Protein abundance in young adult Caenorhabditis elegans on control RNAi (rows 1–195 of 5089)

Whole adult hermaphrodite C. elegans were collected at adult day 2 after feeding on E. coli HT115 carrying an empty RNAi vector. This is the reference condition for a study of how RNA polymerase I activity, which makes ribosomal RNA, affects aging. Worms were lysed whole, so the proteome mixes all tissues, including the gonad and developing embryos.

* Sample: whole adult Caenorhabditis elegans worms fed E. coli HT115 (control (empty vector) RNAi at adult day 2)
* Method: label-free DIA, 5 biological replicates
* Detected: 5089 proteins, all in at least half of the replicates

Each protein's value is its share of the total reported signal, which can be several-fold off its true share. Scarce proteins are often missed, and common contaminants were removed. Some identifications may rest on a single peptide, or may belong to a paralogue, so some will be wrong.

| Rank | Gene name | Protein name | Abundance (ppm) |
| --- | --- | --- | --- |
| 1 | eef-1A.1 | Elongation factor 1-alpha | 29000 |
| 2 | act-4 | Actin-4 | 18000 |
| 3 | far-2 | Fatty-acid and retinol-binding protein 2 | 14000 |
| 4 | vit-4 | Vitellogenin-4 | 12000 |
| 5 | ant-1.1 | Adenine Nucleotide Translocator | 10000 |
| 6 | atp-1 | ATP synthase subunit alpha, mitochondrial | 9500 |
| 7 | rpl-19 | Large ribosomal subunit protein eL19 | 8100 |
| 8 | rpl-5 | Large ribosomal subunit protein uL18 | 7900 |
| 9 | rps-4 | Small ribosomal subunit protein eS4 | 7500 |
| 10 | atp-2 | ATP synthase subunit beta, mitochondrial | 6300 |
| 11 | rpl-12 | Large ribosomal subunit protein uL11 | 6100 |
| 12 | hsp-1 | Heat shock protein hsp-1 | 6100 |
| 13 | rps-28 | Small ribosomal subunit protein eS28 | 5600 |
| 14 | rps-9 | Small ribosomal subunit protein uS4 | 5500 |
| 15 | vit-2 | Vitellogenin-2 | 5200 |
| 16 | rpl-4 | Large ribosomal subunit protein uL4 | 5200 |
| 17 | rpl-8 | Large ribosomal subunit protein uL2 | 5200 |
| 18 | F46H5.3 | Probable arginine kinase F46H5.3 | 5100 |
| 19 | rpl-13 | Large ribosomal subunit protein eL13 | 5000 |
| 20 | eef-2 | Elongation factor 2 | 4800 |
| 21 | eef-1B.2 | Probable elongation factor 1-beta/1-delta 2 | 4600 |
| 22 | cyn-7 | Peptidyl-prolyl cis-trans isomerase 7 | 4600 |
| 23 | rpl-10a | Large ribosomal subunit protein uL1 | 4400 |
| 24 | rplp-0 | Large ribosomal subunit protein uL10 | 4400 |
| 25 | rps-7 | Small ribosomal subunit protein eS7 | 4300 |
| 26 | rack-1 | Small ribosomal subunit protein RACK1 | 4300 |
| 27 | rpl-34 | Ribosomal Protein, Large subunit | 4300 |
| 28 | rps-10 | Ribosomal Protein, Small subunit | 4300 |
| 29 | tba-1 | TuBulin, Alpha | 4200 |
| 30 | rps-3A | Small ribosomal subunit protein eS1 | 4200 |
| 31 | rps-0 | Small ribosomal subunit protein uS2 | 4200 |
| 32 | rps-25 | Small ribosomal subunit protein eS25 | 4100 |
| 33 | rpl-9 | Large ribosomal subunit protein uL6 | 4100 |
| 34 | vit-6 | Vitellogenin-6 | 4100 |
| 35 | rpl-7 | Large ribosomal subunit protein uL30 | 4100 |
| 36 | mlc-3 | Myosin, essential light chain | 4100 |
| 37 | vdac-1 | Probable voltage-dependent anion-selective channel | 4000 |
| 38 | rpl-14 | Ribosomal Protein, Large subunit | 4000 |
| 39 | rps-8 | Small ribosomal subunit protein eS8 | 3900 |
| 40 | rps-2 | Small ribosomal subunit protein uS5 | 3900 |
| 41 | rpl-6 | Large ribosomal subunit protein eL6 | 3800 |
| 42 | rpl-18A | Large ribosomal subunit protein eL20 | 3800 |
| 43 | rpl-3 | Large ribosomal subunit protein uL3 | 3800 |
| 44 | prdx-2 | Peroxiredoxin prdx-2 | 3700 |
| 45 | rpl-27 | Large ribosomal subunit protein eL27 | 3700 |
| 46 | par-5 | 14-3-3-like protein 1 | 3600 |
| 47 | ubq-1/ubq-2 | Polyubiquitin-A | 3600 |
| 48 | rpl-23 | Large ribosomal subunit protein uL14 | 3500 |
| 49 | rps-22 | Ribosomal Protein, Small subunit | 3500 |
| 50 | rpl-10L | Large ribosomal subunit protein uL16 | 3500 |
| 51 | ahcy-1 | Adenosylhomocysteinase | 3400 |
| 52 | rps-13 | Small ribosomal subunit protein uS15 | 3400 |
| 53 | rpl-21 | Large ribosomal subunit protein eL21 | 3400 |
| 54 | hsp-90 | Heat shock protein 90 | 3300 |
| 55 | rps-18 | Ribosomal Protein, Small subunit | 3300 |
| 56 | rps-16 | Small ribosomal subunit protein uS9 | 3200 |
| 57 | rps-20 | Ribosomal Protein, Small subunit | 3200 |
| 58 | rpl-22 | Large ribosomal subunit protein eL22 | 3200 |
| 59 | unc-15 | Paramyosin | 3200 |
| 60 | rpl-36 | Large ribosomal subunit protein eL36 | 3100 |
| 61 | rpl-35A | Large ribosomal subunit protein eL33 | 3100 |
| 62 | rplp-2.1 | Large ribosomal subunit protein P2 | 3100 |
| 63 | rps-19 | Small ribosomal subunit protein eS19 | 3100 |
| 64 | rps-26 | Small ribosomal subunit protein eS26 | 3100 |
| 65 | rpl-11.1 | Large ribosomal subunit protein uL5A | 3000 |
| 66 | far-1 | Fatty-acid and retinol-binding protein 1 | 3000 |
| 67 | rps-6 | Small ribosomal subunit protein eS6 | 3000 |
| 68 | his-11/his-41/his-48/… | Histone H2B 1 | 2900 |
| 69 | rpl-31 | Large ribosomal subunit protein eL31 | 2900 |
| 70 | rps-27 | Small ribosomal subunit protein eS27 | 2900 |
| 71 | pud-2.1 | Protein Up-regulated in Daf-2(Gf) | 2800 |
| 72 | rps-24 | Ribosomal Protein, Small subunit | 2800 |
| 73 | rplp-1 | Large ribosomal subunit protein P1 | 2800 |
| 74 | act-5 | Actin | 2800 |
| 75 | vha-12 | V-type proton ATPase subunit B 1 | 2700 |
| 76 | nst-1 | Guanine nucleotide-binding protein-like 3 homolog | 2700 |
| 77 | lev-11 | Tropomyosin isoforms a/b/d/f | 2700 |
| 78 | rps-23 | Small ribosomal subunit protein uS12 | 2700 |
| 79 | unc-54 | Myosin-4 | 2600 |
| 80 | rps-17 | Small ribosomal subunit protein eS17 | 2500 |
| 81 | bath-45 | BTB and MATH domain-containing protein 45 | 2500 |
| 82 | rps-14 | Small ribosomal subunit protein uS11 | 2500 |
| 83 | lec-1 | Galectin | 2500 |
| 84 | rpl-17 | Large ribosomal subunit protein uL22 | 2400 |
| 85 | vha-8 | V-type proton ATPase subunit E | 2400 |
| 86 | vit-5 | Vitellogenin-5 | 2300 |
| 87 | gpd-2 | Glyceraldehyde-3-phosphate dehydrogenase 2 | 2300 |
| 88 | tbb-2 | Tubulin beta-2 chain | 2300 |
| 89 | rpl-13A | Large ribosomal subunit protein uL13 | 2200 |
| 90 | rpl-24 | Large ribosomal subunit protein eL24 | 2200 |
| 91 | tct-1 | Translationally-controlled tumor protein homolog | 2200 |
| 92 | unc-87 | Protein unc-87 | 2200 |
| 93 | CELE_Y37E3.8 | Large ribosomal subunit protein uL15 | 2200 |
| 94 | math-3 | MATH (Meprin-associated Traf homology) domain containing | 2100 |
| 95 | ucr-1 | Cytochrome b-c1 complex subunit 1, mitochondrial | 2100 |
| 96 | rpl-35 | Large ribosomal subunit protein uL29 | 2000 |
| 97 | F01G4.6 | Phosphate carrier protein, mitochondrial | 1900 |
| 98 | C54D10.5 | G-protein coupled receptors family 1 profile domain-containing protein | 1900 |
| 99 | col-8 | Cuticle collagen 8 | 1900 |
| 100 | rpl-18 | Large ribosomal subunit protein eL18 | 1900 |
| 101 | spp-5 | SaPosin-like Protein family | 1900 |
| 102 | ndk-1 | Nucleoside diphosphate kinase | 1800 |
| 103 | C06A8.3 | SXP/RAL-2 family protein Ani s 5-like cation-binding domain-containing protein | 1800 |
| 104 | rps-3 | Small ribosomal subunit protein uS3 | 1800 |
| 105 | CELE_R09B3.3 | RRM domain-containing protein | 1800 |
| 106 | his-1 | Histone H4 | 1800 |
| 107 | htz-1 | Histone H2A.V | 1800 |
| 108 | gdh-1 | Glutamate dehydrogenase | 1700 |
| 109 | gst-29 | Glutathione S-Transferase | 1700 |
| 110 | idha-1 | Probable isocitrate dehydrogenase [NAD] subunit alpha, mitochondrial | 1700 |
| 111 | lbp-6 | Fatty acid-binding protein homolog 6 | 1700 |
| 112 | enol-1 | Enolase | 1700 |
| 113 | vha-13 | V-type proton ATPase catalytic subunit A | 1700 |
| 114 | rpl-26 | Large ribosomal subunit protein uL24 | 1600 |
| 115 | CELE_F44E5.4 | Heat shock protein 70 | 1600 |
| 116 | mlc-1 | Myosin regulatory light chain 1 | 1600 |
| 117 | rps-11 | Ribosomal Protein, Small subunit | 1600 |
| 118 | atp-5 | ATP synthase subunit | 1600 |
| 119 | aldo-2 | Fructose-bisphosphate aldolase 2 | 1600 |
| 120 | lbp-9 | Lipid Binding Protein | 1500 |
| 121 | rpl-30 | Ribosomal Protein, Large subunit | 1500 |
| 122 | lec-2 | 32 kDa GBP | 1500 |
| 123 | rps-12 | Small ribosomal subunit protein eS12 | 1500 |
| 124 | cyc-2.1 | Cytochrome c 2.1 | 1500 |
| 125 | alh-8 | Probable methylmalonate-semialdehyde/malonate-semialdehyde dehydrogenase [acylating], mitochondrial | 1500 |
| 126 | C07D8.6 | NADP-dependent oxidoreductase domain-containing protein | 1500 |
| 127 | eef-1G | Probable elongation factor 1-gamma | 1500 |
| 128 | rps-29 | Ribosomal Protein, Small subunit | 1500 |
| 129 | rpl-32 | Ribosomal Protein, Large subunit | 1500 |
| 130 | mdh-2 | Malate dehydrogenase, mitochondrial | 1500 |
| 131 | rps-21 | Small ribosomal subunit protein eS21 | 1500 |
| 132 | pdi-2 | Protein disulfide-isomerase 2 | 1500 |
| 133 | cts-1 | Probable citrate synthase, mitochondrial | 1500 |
| 134 | C29E4.17 | Spiroplasma plectrovirus-related protein | 1400 |
| 135 | CELE_Y69A2AR.18 | F-ATPase gamma subunit | 1400 |
| 136 | aco-2 | Probable aconitate hydratase, mitochondrial | 1400 |
| 137 | mdh-1 | Malate dehydrogenase, cytoplasmic | 1400 |
| 138 | cey-2 | C. Elegans Y-box | 1400 |
| 139 | fib-1 | rRNA 2'-O-methyltransferase fibrillarin | 1400 |
| 140 | unc-27 | Troponin I 2 | 1400 |
| 141 | icd-1 | Transcription factor BTF3 homolog | 1400 |
| 142 | atp-3 | ATP synthase subunit | 1300 |
| 143 | vgln-1 | ViGiLN homolog | 1300 |
| 144 | tsn-1 | Tudor Staphylococcal Nuclease homolog | 1300 |
| 145 | vit-3 | Vitellogenin-3 | 1300 |
| 146 | hsp-60 | Chaperonin homolog Hsp-60, mitochondrial | 1300 |
| 147 | hsp-3 | Heat shock 70 kDa protein C | 1300 |
| 148 | acp-6 | ACid Phosphatase family | 1300 |
| 149 | tnt-2 | TropoNin T | 1200 |
| 150 | pud-1.2 | Protein Up-regulated in Daf-2(Gf) | 1200 |
| 151 | atp-4 | ATP synthase subunit | 1200 |
| 152 | gta-1 | Probable 4-aminobutyrate aminotransferase, mitochondrial | 1200 |
| 153 | fipr-21 | FIP (Fungus-Induced Protein) Related | 1200 |
| 154 | rpl-28 | Large ribosomal subunit protein eL28 | 1200 |
| 155 | nap-1 | Nucleosome Assembly Protein | 1200 |
| 156 | cgh-1 | ATP-dependent RNA helicase cgh-1 | 1200 |
| 157 | crt-1 | Calreticulin | 1200 |
| 158 | vig-1 | VIG (Drosophila Vasa Intronic Gene) ortholog | 1100 |
| 159 | pfn-1 | Profilin-1 | 1100 |
| 160 | mrp-1 | ABC-type glutathione-S-conjugate transporter | 1100 |
| 161 | W03G11.3 | Putative alpha-L-fucosidase | 1100 |
| 162 | rpl-38 | Large ribosomal subunit protein eL38 | 1100 |
| 163 | tkt-1 | TransKeTolase homolog | 1100 |
| 164 | pyk-1 | Pyruvate kinase | 1100 |
| 165 | rpl-7A | Large ribosomal subunit protein eL8 | 1100 |
| 166 | ttr-16 | Transthyretin-like protein 16 | 1100 |
| 167 | hsp-4 | Endoplasmic reticulum chaperone BiP homolog | 1100 |
| 168 | pdi-1 | Protein disulfide-isomerase 1 | 1100 |
| 169 | rpl-29 | Ribosomal Protein, Large subunit | 1100 |
| 170 | glh-1 | ATP-dependent RNA helicase glh-1 | 1100 |
| 171 | gpd-1/gpd-4 | Glyceraldehyde-3-phosphate dehydrogenase 1 | 1100 |
| 172 | vit-1 | Vitellogenin-1 | 1000 |
| 173 | F58F12.1 | ATP synthase subunit delta, mitochondrial | 1000 |
| 174 | rpl-15 | Large ribosomal subunit protein eL15 | 1000 |
| 175 | idh-1 | Isocitrate dehydrogenase | 1000 |
| 176 | hsp-6 | Heat shock protein hsp-6 | 1000 |
| 177 | cdc-48.1 | Transitional endoplasmic reticulum ATPase homolog 1 | 1000 |
| 178 | rpl-23A.2 | Large ribosomal subunit protein uL23B | 1000 |
| 179 | ftn-2 | Ferritin | 1000 |
| 180 | his-3 | Histone H2A | 1000 |
| 181 | hel-1 | Spliceosome RNA helicase DDX39B homolog | 1000 |
| 182 | sams-1 | Probable S-adenosylmethionine synthase 1 | 990 |
| 183 | mai-2 | ATPase inhibitor mai-2, mitochondrial | 980 |
| 184 | asp-1 | Aspartic protease 1 | 980 |
| 185 | CELE_ZC247.1 | 63 kDa sperm flagellar membrane protein | 970 |
| 186 | F37C4.5 | Protein F37C4.5 | 950 |
| 187 | spc-1 | SPeCtrin | 950 |
| 188 | myo-5 | MYOsin heavy chain structural genes | 950 |
| 189 | CELE_Y22D7AL.10 | 10 kDa heat shock protein, mitochondrial | 950 |
| 190 | vha-16 | Vacuolar H ATPase | 940 |
| 191 | icd-2 | Nascent polypeptide-associated complex subunit alpha | 940 |
| 192 | oxy-4 | Probable cytosolic Fe-S cluster assembly factor oxy-4 | 930 |
| 193 | pdi-3 | Protein disulfide-isomerase | 910 |
| 194 | rps-15 | Small ribosomal subunit protein uS19 | 910 |
| 195 | dim-1 | Disorganized muscle protein 1 | 900 |

Translation elongation factor 1-alpha, actin and many cytosolic ribosomal proteins rank near the top, as expected for a growing, reproductive animal. Vitellogenins, the yolk proteins made in the intestine and passed to oocytes, and the fatty-acid and retinol-binding protein FAR-2 are also among the most abundant.